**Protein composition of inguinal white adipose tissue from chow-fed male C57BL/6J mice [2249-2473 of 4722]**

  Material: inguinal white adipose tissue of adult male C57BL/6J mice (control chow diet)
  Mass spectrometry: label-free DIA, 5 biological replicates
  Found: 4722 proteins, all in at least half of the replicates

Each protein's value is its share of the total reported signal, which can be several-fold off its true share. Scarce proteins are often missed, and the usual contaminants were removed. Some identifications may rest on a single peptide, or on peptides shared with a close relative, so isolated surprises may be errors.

gene_name,name,amount (ppm),detected_in
Rasip1,Ras-interacting protein 1,35,5/5
Alg2,"Alpha-1,3/1,6-mannosyltransferase ALG2",35,5/5
Cul1,Cullin-1,35,5/5
Rabggtb,Geranylgeranyl transferase type-2 subunit beta,35,5/5
P01654,Ig kappa chain V-III region PC 2880/PC 1229,35,5/5
Ctps1,CTP synthase 1,35,5/5
Golt1b,Vesicle transport protein GOT1B,35,5/5
Pycard,Apoptosis-associated speck-like protein containing a CARD,35,5/5
Gpc4,Glypican-4,35,5/5
Dus3l,tRNA-dihydrouridine(47) synthase [NAD(P)(+)]-like,35,5/5
Btf3,Transcription factor BTF3,35,5/5
Eipr1,EARP and GARP complex-interacting protein 1,35,5/5
Tgfb1i1,Transforming growth factor beta-1-induced transcript 1 protein,35,5/5
Taok3,Serine/threonine-protein kinase TAO3,35,5/5
Gtf2i,General transcription factor II-I,35,5/5
Stard3nl,STARD3 N-terminal-like protein,35,5/5
Ciao1,Probable cytosolic iron-sulfur protein assembly protein CIAO1,35,5/5
Dpm3,Dolichol-phosphate mannosyltransferase subunit 3,35,5/5
Riox2,Ribosomal oxygenase 2,34,5/5
Ttc4,Tetratricopeptide repeat protein 4,34,4/5
Rgs19,Regulator of G-protein signaling 19,34,4/5
Ppm1f,Protein phosphatase 1F,34,5/5
Comtd1,Catechol O-methyltransferase domain-containing protein 1,34,5/5
Wls,Protein wntless homolog,34,5/5
Rufy3,Protein RUFY3,34,5/5
Rad21,Double-strand-break repair protein rad21 homolog,34,4/5
Ubqln1,Ubiquilin-1,34,5/5
Smyd5,Protein-lysine N-trimethyltransferase SMYD5,34,5/5
Atad1,Outer mitochondrial transmembrane helix translocase,34,5/5
Deptor,DEP domain-containing mTOR-interacting protein,34,5/5
Eif2a,Eukaryotic translation initiation factor 2A,34,5/5
Scrn2,Secernin-2,34,5/5
Mybbp1a,Myb-binding protein 1A,34,5/5
Rnf213,E3 ubiquitin-protein ligase RNF213,34,5/5
Bnip3l,BCL2/adenovirus E1B 19 kDa protein-interacting protein 3-like,34,5/5
Nfu1,"NFU1 iron-sulfur cluster scaffold homolog, mitochondrial",34,5/5
Ccs,Copper chaperone for superoxide dismutase,34,5/5
Eps8,Epidermal growth factor receptor kinase substrate 8,34,5/5
Hspbp1,Hsp70-binding protein 1,34,5/5
Tes,Testin,34,5/5
Denr,Density-regulated protein,34,5/5
Ncbp1,Nuclear cap-binding protein subunit 1,34,5/5
Mecp2,Methyl-CpG-binding protein 2,34,5/5
Thrap3,Thyroid hormone receptor-associated protein 3,34,5/5
Rsl1d1,Ribosomal L1 domain-containing protein 1,34,5/5
Rnmt,mRNA cap guanine-N(7) methyltransferase,34,5/5
Prrc1,Protein PRRC1,34,5/5
Actr10,Actin-related protein 10,34,5/5
Sptb,"Spectrin beta chain, erythrocytic",34,5/5
Xpo5,Exportin-5,34,5/5
Gar1,H/ACA ribonucleoprotein complex subunit 1,34,5/5
Plcd1,"1-phosphatidylinositol 4,5-bisphosphate phosphodiesterase delta-1",34,5/5
Wdr77,Methylosome protein WDR77,34,5/5
Fam136a,Protein FAM136A,34,5/5
Serpina10,Protein Z-dependent protease inhibitor,33,5/5
Rgs10,Regulator of G-protein signaling 10,33,5/5
Wdr44,WD repeat-containing protein 44,33,5/5
F12,Coagulation factor XII,33,5/5
Itsn1,Intersectin-1,33,5/5
Apbb1ip,Amyloid beta A4 precursor protein-binding family B member 1-interacting protein,33,5/5
Plrg1,Pleiotropic regulator 1,33,5/5
Ormdl3,ORM1-like protein 3,33,5/5
Eif3m,Eukaryotic translation initiation factor 3 subunit M,33,5/5
Acy1,Aminoacylase-1,33,5/5
Naprt,Nicotinate phosphoribosyltransferase,33,5/5
Cdk5,Cyclin-dependent kinase 5,33,5/5
Nr3c1,Glucocorticoid receptor,33,5/5
Zfpl1,Zinc finger protein-like 1,33,5/5
Rab3gap1,Rab3 GTPase-activating protein catalytic subunit,33,5/5
Prcp,Lysosomal Pro-X carboxypeptidase,33,5/5
Psen2,Presenilin-2,33,5/5
Ngp,Neutrophilic granule protein,33,5/5
Ublcp1,Ubiquitin-like domain-containing CTD phosphatase 1,33,5/5
Ddrgk1,DDRGK domain-containing protein 1,33,5/5
RtcA,RNA 3'-terminal phosphate cyclase,33,5/5
Fkbp7,Peptidyl-prolyl cis-trans isomerase FKBP7,33,5/5
Dst,Dystonin,33,5/5
Ldhd,"Probable D-lactate dehydrogenase, mitochondrial",33,5/5
Ctbp2,C-terminal-binding protein 2,33,5/5
Retsat,"All-trans-retinol 13,14-reductase",33,5/5
Osgep,tRNA N6-adenosine threonylcarbamoyltransferase,33,5/5
Tor3a,Torsin-3A,33,5/5
F10,Coagulation factor X,33,5/5
Pex5,Peroxisomal targeting signal 1 receptor,33,5/5
Vps29,Vacuolar protein sorting-associated protein 29,33,5/5
Thnsl2,Threonine synthase-like 2,33,5/5
H2-K1,"H-2 class I histocompatibility antigen, K-D alpha chain",33,5/5
Fads3,Fatty acid desaturase 3,33,5/5
Dysf,Dysferlin,33,5/5
Mtmr3,"Phosphatidylinositol-3,5-bisphosphate 3-phosphatase MTMR3",32,5/5
Ap1g1,AP-1 complex subunit gamma-1,32,5/5
Ergic3,Endoplasmic reticulum-Golgi intermediate compartment protein 3,32,5/5
Ikbkb,Inhibitor of nuclear factor kappa-B kinase subunit beta,32,5/5
Scrn3,Secernin-3,32,5/5
Hagh,"Hydroxyacylglutathione hydrolase, mitochondrial",32,5/5
Tbc1d9b,TBC1 domain family member 9B,32,5/5
Lrba,Lipopolysaccharide-responsive and beige-like anchor protein,32,5/5
Adh7,All-trans-retinol dehydrogenase [NAD(+)] ADH7,32,5/5
Praf2,PRA1 family protein 2,32,5/5
Cnpy3,Protein canopy homolog 3,32,5/5
Tmem100,Transmembrane protein 100,32,5/5
Fcgr2,Low affinity immunoglobulin gamma Fc region receptor II,32,5/5
Atp6v1h,V-type proton ATPase subunit H,32,5/5
Rpl30,Large ribosomal subunit protein eL30,32,5/5
Ppa2,"Inorganic pyrophosphatase 2, mitochondrial",32,5/5
Fhod1,FH1/FH2 domain-containing protein 1,32,5/5
Gtf2b,Transcription initiation factor IIB,32,5/5
Yif1b,Protein YIF1B,32,5/5
Habp2,Factor VII-activating protease,32,5/5
Scarb2,Lysosome membrane protein 2,32,5/5
Vta1,Vacuolar protein sorting-associated protein VTA1 homolog,32,5/5
Ifngr1,Interferon gamma receptor 1,32,5/5
Vps16,Vacuolar protein sorting-associated protein 16 homolog,32,5/5
Mbl1,Mannose-binding protein A,32,5/5
Adpgk,ADP-dependent glucokinase,32,5/5
Smc1a,Structural maintenance of chromosomes protein 1A,32,5/5
Tubg1,Tubulin gamma-1 chain,32,5/5
Diaph1,Protein diaphanous homolog 1,32,5/5
Bnip1,Vesicle transport protein SEC20,32,5/5
Gga1,ADP-ribosylation factor-binding protein GGA1,32,5/5
Ubr4,E3 ubiquitin-protein ligase UBR4,32,5/5
Ppig,Peptidyl-prolyl cis-trans isomerase G,32,5/5
Cdc123,Translation initiation factor eIF2 assembly protein,32,3/5
Irf2bpl,Probable E3 ubiquitin-protein ligase IRF2BPL,32,5/5
Pde2a,"cGMP-dependent 3',5'-cyclic phosphodiesterase",32,5/5
Ufl1,E3 UFM1-protein ligase 1,32,5/5
Clptm1l,Lipid scramblase CLPTM1L,32,5/5
Nos3,Nitric oxide synthase 3,32,5/5
C1qa,Complement C1q subcomponent subunit A,32,5/5
Mndal,Myeloid cell nuclear differentiation antigen-like protein,32,5/5
Lyplal1,Lysophospholipase-like protein 1,32,5/5
Tapbpl,Tapasin-related protein,32,5/5
Abcb8,Mitochondrial potassium channel ATP-binding subunit,31,5/5
Exosc8,Exosome complex component RRP43,31,5/5
Bola2,BolA-like protein 2,31,5/5
Cars1,"Cysteine--tRNA ligase, cytoplasmic",31,5/5
Nisch,Nischarin,31,5/5
Mbl2,Mannose-binding protein C,31,5/5
Msrb3,"Methionine-R-sulfoxide reductase B3, mitochondrial",31,5/5
Wdfy4,WD repeat- and FYVE domain-containing protein 4,31,5/5
Srrm1,Serine/arginine repetitive matrix protein 1,31,5/5
Ubtf,Nucleolar transcription factor 1,31,5/5
Ano10,Anoctamin-10,31,5/5
Septin10,Septin-10,31,5/5
C8g,Complement component C8 gamma chain,31,5/5
Snap25,Synaptosomal-associated protein 25,31,5/5
Nat2,Arylamine N-acetyltransferase 2,31,5/5
Exoc4,Exocyst complex component 4,31,5/5
Ankrd44,Serine/threonine-protein phosphatase 6 regulatory ankyrin repeat subunit B,31,5/5
Man2a1,Alpha-mannosidase 2,31,5/5
Wdr5,WD repeat-containing protein 5,31,5/5
Dock7,Dedicator of cytokinesis protein 7,31,5/5
Xpo7,Exportin-7,31,5/5
Acp2,Lysosomal acid phosphatase,31,5/5
Nup210,Nuclear pore membrane glycoprotein 210,31,5/5
Pex16,Peroxisomal membrane protein PEX16,31,5/5
Nckap1l,Nck-associated protein 1-like,31,5/5
Ifi205a,Interferon-activable protein 205-A,31,5/5
Vamp8,Vesicle-associated membrane protein 8,31,5/5
Atp6v1c1,V-type proton ATPase subunit C 1,31,5/5
Cryzl1,Quinone oxidoreductase-like protein 1,31,5/5
Bola1,BolA-like protein 1,31,5/5
Pggt1b,Geranylgeranyl transferase type-1 subunit beta,31,5/5
B3glct,"Beta-1,3-glucosyltransferase",31,5/5
Slc28a1/Slc28a2,Sodium/nucleoside cotransporter 1,31,5/5
Ppm1b,Protein phosphatase 1B,31,5/5
Dnajc7,DnaJ homolog subfamily C member 7,31,5/5
Exoc8,Exocyst complex component 8,31,5/5
Csf1r,Macrophage colony-stimulating factor 1 receptor,31,5/5
Ube2z,Ubiquitin-conjugating enzyme E2 Z,30,5/5
Il4i1,L-amino-acid oxidase,30,5/5
Cd300ld3,CMRF35-like molecule 3,30,5/5
Snw1,SNW domain-containing protein 1,30,5/5
Eepd1,Endonuclease/exonuclease/phosphatase family domain-containing protein 1,30,5/5
Pals2,Protein PALS2,30,5/5
Cpn1,Carboxypeptidase N catalytic chain,30,5/5
Ndufaf3,NADH dehydrogenase [ubiquinone] 1 alpha subcomplex assembly factor 3,30,5/5
Tbce,Tubulin-specific chaperone E,30,5/5
Bid,BH3-interacting domain death agonist,30,5/5
Syk,Tyrosine-protein kinase SYK,30,5/5
Akt1s1,Proline-rich AKT1 substrate 1,30,5/5
Casp1,Caspase-1,30,5/5
Mapkapk2,MAP kinase-activated protein kinase 2,30,5/5
Cobll1,Cordon-bleu protein-like 1,30,5/5
Eml4,Echinoderm microtubule-associated protein-like 4,30,5/5
Strn3,Striatin-3,30,5/5
Tomm22,Mitochondrial import receptor subunit TOM22 homolog,30,5/5
Aimp2,Aminoacyl tRNA synthase complex-interacting multifunctional protein 2,30,5/5
Niban2,Protein Niban 2,30,5/5
Sumf2,Inactive C-alpha-formylglycine-generating enzyme 2,30,5/5
Ppp1r18,Phostensin,30,5/5
Hspa13,Heat shock 70 kDa protein 13,30,5/5
Nae1,NEDD8-activating enzyme E1 regulatory subunit,30,5/5
Sh3gl1,Endophilin-A2,30,5/5
Nenf,Neudesin,30,5/5
Sft2d2,Vesicle transport protein SFT2B,30,5/5
Srgap2,SLIT-ROBO Rho GTPase-activating protein 2,30,5/5
Epb41,Protein 4.1,30,5/5
Farsa,Phenylalanine--tRNA ligase alpha subunit,30,5/5
Exoc7,Exocyst complex component 7,30,5/5
Efl1,Elongation factor-like GTPase 1,30,5/5
Zpr1,Zinc finger protein ZPR1,30,5/5
Camk1,Calcium/calmodulin-dependent protein kinase type 1,30,5/5
Srp9,Signal recognition particle 9 kDa protein,30,5/5
Mfap4,Microfibril-associated glycoprotein 4,30,5/5
Crot,Peroxisomal carnitine O-octanoyltransferase,30,5/5
Ttc1,Tetratricopeptide repeat protein 1,30,5/5
Myo1b,Unconventional myosin-Ib,30,5/5
Ppfibp1,Liprin-beta-1,30,5/5
Dpm1,Dolichol-phosphate mannosyltransferase subunit 1,30,5/5
P01660,Ig kappa chain V-III region PC 3741/TEPC 111,30,5/5
Cyb5r1,NADH-cytochrome b5 reductase 1,29,5/5
Phldb1,Pleckstrin homology-like domain family B member 1,29,5/5
Scara5,Scavenger receptor class A member 5,29,5/5
Pcnp,PEST proteolytic signal-containing nuclear protein,29,5/5
Abcc1,Multidrug resistance-associated protein 1,29,5/5
Rps27l,Small ribosomal subunit protein eS27-like,29,5/5
Scrn1,Secernin-1,29,5/5
Prrc2c,Protein PRRC2C,29,5/5
Hgsnat,Heparan-alpha-glucosaminide N-acetyltransferase,29,5/5
Nup155,Nuclear pore complex protein Nup155,29,5/5
Nfib,Nuclear factor 1 B-type,29,5/5
Csnk1g2/Csnk1g3,Casein kinase I isoform gamma-2,29,5/5
Cth,Cystathionine gamma-lyase,29,5/5
Csnk2b,Casein kinase II subunit beta,29,5/5